# Xenopus laevis mcm10, Protein MCM10 homolog

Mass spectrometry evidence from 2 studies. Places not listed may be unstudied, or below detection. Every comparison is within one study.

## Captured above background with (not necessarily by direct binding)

• antibody pull-downs from Xenopus laevis egg extract; SCAI-N antibody pull-down vs control IgG: 6-fold (n=4)

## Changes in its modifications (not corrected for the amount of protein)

• S252 phosphorylation (Q5EAW4): progesterone-matured Xenopus laevis oocytes injected with HA-TRIM21 mRNA; Gwl depletion vs control antibody, 4 h after germinal vesicle breakdown: quantified only in control GVBD+4h (n=5)
• S530 phosphorylation (Q5EAW4): progesterone-matured Xenopus laevis oocytes injected with HA-TRIM21 mRNA; Gwl depletion vs control antibody, at germinal vesicle breakdown: 7.1-fold lower (n=5)
• S673 phosphorylation (Q5EAW4): progesterone-matured Xenopus laevis oocytes injected with HA-TRIM21 mRNA; Gwl depletion vs control antibody, 4 h after germinal vesicle breakdown: 5.5-fold lower (n=5)
• S674 phosphorylation (Q5EAW4): progesterone-matured Xenopus laevis oocytes injected with HA-TRIM21 mRNA; Gwl depletion vs control antibody, at germinal vesicle breakdown: 8.3-fold lower (n=5)
• S674 phosphorylation (Q5EAW4): progesterone-matured Xenopus laevis oocytes injected with HA-TRIM21 mRNA; Gwl depletion vs control antibody, 4 h after germinal vesicle breakdown: 56-fold lower (n=5)